# Proteome of B16-BL6 melanoma tumors grown in syngeneic mice (rows 1–251 of 10070)

B16-BL6 is an invasive subline of the B16 melanoma, which arose in C57BL/6 mice. Grown in immunocompetent C57BL/6 hosts, it forms pigmented tumors containing melanoma cells and host cells. Whole tumors were lysed and profiled by data-independent acquisition mass spectrometry, as part of a panel of syngeneic models compared for checkpoint-inhibitor response.

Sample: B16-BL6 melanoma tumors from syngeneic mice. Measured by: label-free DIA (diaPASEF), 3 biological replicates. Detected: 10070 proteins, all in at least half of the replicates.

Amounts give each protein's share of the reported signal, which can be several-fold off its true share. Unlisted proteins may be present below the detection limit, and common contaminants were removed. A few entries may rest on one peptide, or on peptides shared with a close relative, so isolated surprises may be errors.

Albumin (Alb): 1.3%; Actin, aortic smooth muscle (Acta2): 1.1%; Histone H4 (H4c1): 1.1%; Glyceraldehyde-3-phosphate dehydrogenase (Gapdh): 1%; Hemoglobin subunit beta-1 (Hbb-b1): 0.91%; ATP synthase F(1) complex catalytic subunit beta, mitochondrial (Atp5f1b): 0.88%; ADP/ATP translocase 2 (Slc25a5): 0.84%; Melanocyte protein PMEL (Pmel): 0.78%; Hemoglobin subunit alpha (Hba): 0.71%; Malate dehydrogenase, mitochondrial (Mdh2): 0.65%; Histone H2A type 1-F (Hist1h2af): 0.64%; Endoplasmin (Hsp90b1): 0.63%; Phosphoglycerate kinase 1 (Pgk1): 0.56%; Heat shock cognate 71 kDa protein (Hspa8): 0.53%; ATP synthase F(1) complex subunit alpha, mitochondrial (Atp5f1a): 0.53%; Fructose-bisphosphate aldolase A (Aldoa): 0.53%; Ubiquitin-ribosomal protein eS31 fusion protein (Rps27a): 0.52%; Vimentin (Vim): 0.52%; Annexin A5 (Anxa5): 0.49%.
Peptidyl-prolyl cis-trans isomerase A (Ppia): 0.44%; Heat shock protein HSP 90-beta (Hsp90ab1): 0.44%; Macrophage migration inhibitory factor (Mif): 0.43%; Tubulin beta-4B chain (Tubb4b): 0.43%; ADP/ATP translocase 1 (Slc25a4): 0.43%; Actin, cytoplasmic 1 (Actb): 0.39%; Protein disulfide-isomerase A3 (Pdia3): 0.38%; Heat shock 70 kDa protein 1B (Hspa1b): 0.38%; Histone H3.2 (H3c2): 0.37%; Calnexin (Canx): 0.36%; 10 kDa heat shock protein, mitochondrial (Hspe1): 0.35%; Tubulin alpha-1B chain (Tuba1b): 0.35%; Serotransferrin (Tf): 0.34%; Protein disulfide-isomerase (P4hb): 0.33%; Prohibitin 1 (Phb1): 0.33%; Triosephosphate isomerase (Tpi1): 0.33%; Ras-related protein Rab-7a (Rab7a): 0.32%; Elongation factor 1-alpha 1 (Eef1a1): 0.32%; Pyruvate kinase PKM (Pkm): 0.31%.
Non-selective voltage-gated ion channel VDAC1 (Vdac1): 0.31%; L-lactate dehydrogenase A chain (Ldha): 0.31%; Galectin-1 (Lgals1): 0.31%; Solute carrier family 25 member 3 (Slc25a3): 0.3%; Endoplasmic reticulum chaperone BiP (Hspa5): 0.29%; Serpin H1 (Serpinh1): 0.29%; Large ribosomal subunit protein uL4 (Rpl4): 0.29%; Prohibitin-2 (Phb2): 0.28%; 60 kDa heat shock protein, mitochondrial (Hspd1): 0.28%; Calreticulin (Calr): 0.25%; Small ribosomal subunit protein RACK1 (Rack1): 0.24%; IgE-binding protein (Iap): 0.24%; Non-selective voltage-gated ion channel VDAC2 (Vdac2): 0.24%; Heat shock protein HSP 90-alpha (Hsp90aa1): 0.23%; Guanine nucleotide-binding protein G(I)/G(S)/G(T) subunit beta-1 (Gnb1): 0.23%; Cytochrome c oxidase subunit 4 isoform 1, mitochondrial (Cox4i1): 0.22%; Heterogeneous nuclear ribonucleoprotein K (Hnrnpk): 0.21%; L-lactate dehydrogenase B chain (Ldhb): 0.21%; Heterogeneous nuclear ribonucleoproteins A2/B1 (Hnrnpa2b1): 0.21%.
Citrate synthase, mitochondrial (Cs): 0.21%; Cofilin-1 (Cfl1): 0.2%; ATP synthase F(1) complex subunit delta, mitochondrial (Atp5f1d): 0.2%; Serine/arginine-rich splicing factor 1 (Srsf1): 0.2%; Alpha-enolase (Eno1): 0.2%; Aldehyde dehydrogenase, mitochondrial (Aldh2): 0.2%; Large ribosomal subunit protein uL10 (Rplp0): 0.2%; Small ribosomal subunit protein uS4 (Rps9): 0.2%; ATP synthase peripheral stalk subunit d, mitochondrial (Atp5pd): 0.19%; Histone H2B type 1-F/J/L (H2bc7): 0.19%; Poly(rC)-binding protein 1 (Pcbp1): 0.19%; Stress-70 protein, mitochondrial (Hspa9): 0.19%; Protein disulfide-isomerase A6 (Pdia6): 0.19%; Elongation factor 2 (Eef2): 0.19%; Cytochrome b5 (Cyb5a): 0.19%; Heterogeneous nuclear ribonucleoprotein A/B (Hnrnpab): 0.18%; Small ribosomal subunit protein uS3 (Rps3): 0.18%; Mast/stem cell growth factor receptor Kit (Kit): 0.18%; Heterogeneous nuclear ribonucleoprotein U (Hnrnpu): 0.18%.
GTP-binding nuclear protein Ran (Ran): 0.18%; Dolichyl-diphosphooligosaccharide--protein glycosyltransferase 48 kDa subunit (Ddost): 0.18%; Aspartate aminotransferase, mitochondrial (Got2): 0.17%; Dolichyl-diphosphooligosaccharide--protein glycosyltransferase subunit 1 (Rpn1): 0.17%; Small ribosomal subunit protein eS6 (Rps6): 0.17%; Nucleoside diphosphate kinase B (Nme2): 0.17%; Phosphoglycerate mutase 1 (Pgam1): 0.17%; Cytochrome b-c1 complex subunit 1, mitochondrial (Uqcrc1): 0.17%; Heterogeneous nuclear ribonucleoproteins C1/C2 (Hnrnpc): 0.17%; Ornithine aminotransferase, mitochondrial (Oat): 0.17%; Small ribosomal subunit protein uS2 (Rpsa): 0.16%; Tropomyosin alpha-3 chain (Tpm3): 0.16%; Radixin (Rdx): 0.16%; Large ribosomal subunit protein eL18 (Rpl18): 0.16%; Cytochrome c oxidase subunit 2 (Mtco2): 0.16%; ATP synthase F(1) complex subunit gamma, mitochondrial (Atp5f1c): 0.16%; Sodium/potassium-transporting ATPase subunit alpha-2 (Atp1a2): 0.16%; Polyadenylate-binding protein 1 (Pabpc1): 0.16%; Glucose-6-phosphate isomerase (Gpi): 0.16%.
ATP synthase F(0) complex subunit e, mitochondrial (Atp5me): 0.16%; Sodium/potassium-transporting ATPase subunit alpha-1 (Atp1a1): 0.16%; 14-3-3 protein epsilon (Ywhae): 0.16%; Isocitrate dehydrogenase [NADP], mitochondrial (Idh2): 0.16%; Malate dehydrogenase, cytoplasmic (Mdh1): 0.16%; Large ribosomal subunit protein P2 (Rplp2): 0.15%; Peroxiredoxin-1 (Prdx1): 0.15%; Dolichyl-diphosphooligosaccharide--protein glycosyltransferase subunit DAD1 (Dad1): 0.15%; Probable ATP-dependent RNA helicase DDX17 (Ddx17): 0.15%; Poly(rC)-binding protein 2 (Pcbp2): 0.15%; Annexin A6 (Anxa6): 0.15%; Prelamin-A/C (Lmna): 0.15%; Alpha-1-antitrypsin 1-2 (Serpina1b): 0.15%; ATP synthase F(0) complex subunit f, mitochondrial (Atp5mf): 0.15%; Annexin A2 (Anxa2): 0.15%; Small ribosomal subunit protein eS8 (Rps8): 0.14%; Clathrin heavy chain 1 (Cltc): 0.14%; Large ribosomal subunit protein eL30 (Rpl30): 0.14%; Sequestosome-1 (Sqstm1): 0.14%.
Large ribosomal subunit protein uL30 (Rpl7): 0.14%; UTP--glucose-1-phosphate uridylyltransferase (Ugp2): 0.14%; Heterogeneous nuclear ribonucleoprotein A3 (Hnrnpa3): 0.14%; Tumor necrosis factor receptor superfamily member 11B (Tnfrsf11b): 0.14%; ATP synthase peripheral stalk subunit b, mitochondrial (Atp5pb): 0.14%; Small ribosomal subunit protein uS7 (Rps5): 0.14%; Cytochrome c1, heme protein, mitochondrial (Cyc1): 0.14%; Large ribosomal subunit protein uL15 (Rpl27a): 0.14%; Thioredoxin (Txn): 0.14%; Nucleolin (Ncl): 0.14%; Heterogeneous nuclear ribonucleoprotein H (Hnrnph1): 0.14%; Kinesin-1 heavy chain (Kif5b): 0.14%; ATP synthase F(0) complex subunit g, mitochondrial (Atp5mg): 0.14%; ATP synthase peripheral stalk subunit OSCP, mitochondrial (Atp5po): 0.14%; Reticulon-4 (Rtn4): 0.14%; Isocitrate dehydrogenase [NAD] subunit alpha, mitochondrial (Idh3a): 0.13%; Apolipoprotein A-I (Apoa1): 0.13%; Protein disulfide-isomerase A4 (Pdia4): 0.13%; Cytochrome c oxidase subunit 5B, mitochondrial (Cox5b): 0.13%.
Small ribosomal subunit protein uS9 (Rps16): 0.13%; Calumenin (Calu): 0.13%; Annexin A1 (Anxa1): 0.13%; Rho GDP-dissociation inhibitor 1 (Arhgdia): 0.13%; Cytochrome b-c1 complex subunit 2, mitochondrial (Uqcrc2): 0.13%; Centrosomal protein of 112 kDa (Cep112): 0.13%; Small ribosomal subunit protein eS12 (Rps12): 0.13%; Cytochrome c oxidase subunit 5A, mitochondrial (Cox5a): 0.13%; Hypermethylated in cancer 2 protein (Hic2): 0.13%; Phosphatidylethanolamine-binding protein 1 (Pebp1): 0.13%; Peptidyl-prolyl cis-trans isomerase B (Ppib): 0.12%; Trifunctional enzyme subunit beta, mitochondrial (Hadhb): 0.12%; Synaptic vesicle membrane protein VAT-1 homolog (Vat1): 0.12%; 14-3-3 protein zeta/delta (Ywhaz): 0.12%; Histone H1.3 (H1-3): 0.12%; Monoglyceride lipase (Mgll): 0.12%; MICOS complex subunit Mic60 (Immt): 0.12%; Transitional endoplasmic reticulum ATPase (Vcp): 0.12%; Creatine kinase B-type (Ckb): 0.12%.
Large ribosomal subunit protein eL31 (Rpl31): 0.12%; Dihydrolipoyllysine-residue acetyltransferase component of pyruvate dehydrogenase complex, mitochondrial (Dlat): 0.12%; 14-3-3 protein beta/alpha (Ywhab): 0.11%; Large ribosomal subunit protein eL6 (Rpl6): 0.11%; Glutathione S-transferase P 1 (Gstp1): 0.11%; Dolichyl-diphosphooligosaccharide--protein glycosyltransferase subunit 2 (Rpn2): 0.11%; Large ribosomal subunit protein uL5 (Rpl11): 0.11%; Heterogeneous nuclear ribonucleoprotein L (Hnrnpl): 0.11%; ADP-ribosylation factor 1 (Arf1): 0.11%; Large ribosomal subunit protein eL13 (Rpl13): 0.11%; D-3-phosphoglycerate dehydrogenase (Phgdh): 0.11%; Small ribosomal subunit protein eS25 (Rps25): 0.11%; Large ribosomal subunit protein uL2 (Rpl8): 0.11%; Succinyl-CoA:3-ketoacid coenzyme A transferase 1, mitochondrial (Oxct1): 0.11%; T-complex protein 1 subunit gamma (Cct3): 0.11%; Serine/arginine-rich splicing factor 3 (Srsf3): 0.11%; Cytochrome b-c1 complex subunit Rieske, mitochondrial (Uqcrfs1): 0.11%; Non-selective voltage-gated ion channel VDAC3 (Vdac3): 0.1%; Large ribosomal subunit protein uL16 (Rpl10): 0.1%.
Electrogenic aspartate/glutamate antiporter SLC25A13, mitochondrial (Slc25a13): 0.1%; Large ribosomal subunit protein uL13 (Rpl13a): 0.1%; Tubulin beta-2A chain (Tubb2a): 0.1%; Peptidyl-prolyl cis-trans isomerase FKBP4 (Fkbp4): 0.1%; Large ribosomal subunit protein eL20 (Rpl18a): 0.1%; Polypyrimidine tract-binding protein 1 (Ptbp1): 0.1%; Annexin A4 (Anxa4): 0.1%; Large ribosomal subunit protein eL19 (Rpl19): 0.1%; Electron transfer flavoprotein subunit beta (Etfb): 0.1%; Protein transport protein Sec61 subunit beta (Sec61b): 0.1%; Leucine-rich repeat-containing protein 59 (Lrrc59): 0.099%; Ras-related protein Rab-1A (Rab1a): 0.098%; Large ribosomal subunit protein eL15 (Rpl15): 0.098%; Profilin-1 (Pfn1): 0.097%; Heat shock 70 kDa protein 4 (Hspa4): 0.096%; Myosin light polypeptide 6 (Myl6): 0.095%; Elongation factor 1-delta (Eef1d): 0.094%; ELAV-like protein 1 (Elavl1): 0.094%; Protein LYRIC (Mtdh): 0.094%.
Small ribosomal subunit protein eS1 (Rps3a): 0.093%; Aconitate hydratase, mitochondrial (Aco2): 0.093%; Large ribosomal subunit protein eL14 (Rpl14): 0.092%; Large ribosomal subunit protein eL28 (Rpl28): 0.092%; Stress-induced-phosphoprotein 1 (Stip1): 0.091%; Neutral alpha-glucosidase AB (Ganab): 0.091%; Protein transport protein Sec61 subunit alpha isoform 1 (Sec61a1): 0.091%; Small ribosomal subunit protein uS13 (Rps18): 0.09%; Nucleoside diphosphate kinase A (Nme1): 0.09%; Nucleosome assembly protein 1-like 1 (Nap1l1): 0.09%; Y-box-binding protein 1 (Ybx1): 0.09%; Ras-related protein Rap-1A (Rap1a): 0.089%; Gelsolin (Gsn): 0.089%; Large ribosomal subunit protein eL8 (Rpl7a): 0.089%; Sarcoplasmic/endoplasmic reticulum calcium ATPase 1 (Atp2a1): 0.089%; T-complex protein 1 subunit theta (Cct8): 0.088%; Cytochrome c oxidase subunit 7A2, mitochondrial (Cox7a2): 0.088%; Large ribosomal subunit protein eL22 (Rpl22): 0.087%; Peroxiredoxin-2 (Prdx2): 0.087%.
Prostaglandin E synthase 3 (Ptges3): 0.087%; T-complex protein 1 subunit alpha (Tcp1): 0.086%; MLV-related proviral Env polyprotein (P10404): 0.086%; Eukaryotic initiation factor 4A-I (Eif4a1): 0.086%; Alpha-actinin-1 (Actn1): 0.086%; Heterogeneous nuclear ribonucleoprotein M (Hnrnpm): 0.085%; Elongation factor 1-gamma (Eef1g): 0.085%; Lamin-B2 (Lmnb2): 0.084%; Basigin (Bsg): 0.084%; Lamin-B1 (Lmnb1): 0.084%; Ras-related protein Rab-5C (Rab5c): 0.083%; Long-chain specific acyl-CoA dehydrogenase, mitochondrial (Acadl): 0.083%; Succinate dehydrogenase [ubiquinone] flavoprotein subunit, mitochondrial (Sdha): 0.082%; Cytochrome c oxidase subunit 6B1 (Cox6b1): 0.08%; Dolichyl-diphosphooligosaccharide--protein glycosyltransferase subunit STT3A (Stt3a): 0.08%; Small ribosomal subunit protein uS11 (Rps14): 0.08%; Clathrin light chain A (Clta): 0.08%; 116 kDa U5 small nuclear ribonucleoprotein component (Eftud2): 0.079%; Small ribosomal subunit protein uS15 (Rps13): 0.079%.
Cathepsin D (Ctsd): 0.078%; RNA binding motif protein, X-linked-like-1 (Rbmxl1): 0.078%; Small ribosomal subunit protein uS5 (Rps2): 0.078%; Serine/arginine-rich splicing factor 7 (Srsf7): 0.077%; Small ribosomal subunit protein eS21 (Rps21): 0.077%; Peptidyl-prolyl cis-trans isomerase FKBP9 (Fkbp9): 0.077%; Translocon-associated protein subunit delta (Ssr4): 0.077%; ERO1-like protein alpha (Ero1a): 0.077%; RNA-binding protein FUS (Fus): 0.077%; Trifunctional enzyme subunit alpha, mitochondrial (Hadha): 0.077%; Rho-related GTP-binding protein RhoC (Rhoc): 0.077%; V-type proton ATPase subunit d 1 (Atp6v0d1): 0.076%; Small ribosomal subunit protein eS4 (Rps4x): 0.076%; V-type proton ATPase subunit B, brain isoform (Atp6v1b2): 0.075%; Small nuclear ribonucleoprotein G (Snrpg): 0.075%; Nucleophosmin (Npm1): 0.075%; Fatty acid synthase (Fasn): 0.075%; Sarcoplasmic/endoplasmic reticulum calcium ATPase 2 (Atp2a2): 0.075%; Mannosyl-oligosaccharide glucosidase (Mogs): 0.075%.
Heterogeneous nuclear ribonucleoprotein A1 (Hnrnpa1): 0.075%; Myosin-9 (Myh9): 0.075%; T-box brain protein 1 (Tbr1): 0.074%; Acetyl-CoA acetyltransferase, mitochondrial (Acat1): 0.074%.

The melanosome structural protein PMEL ranks among the most abundant proteins, marking the melanocytic origin of the tumor. Mitochondrial proteins such as ATP synthase subunits, ADP/ATP translocases and prohibitins are prominent. Albumin, haemoglobin and serotransferrin reflect blood within the tissue.